## Daphnia magna EOG090X08PK – Protein farnesyltransferase/geranylgeranyltransferase type-1 subunit alpha

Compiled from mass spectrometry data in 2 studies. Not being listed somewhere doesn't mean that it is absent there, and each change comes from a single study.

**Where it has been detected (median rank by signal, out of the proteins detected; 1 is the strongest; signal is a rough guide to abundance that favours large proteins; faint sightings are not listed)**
* gut  rank 2100 of 5000 (1 study)
* whole organism  rank 1500 of 2300 (1 study)
* whole body  rank 2900 of 4400 (1 study)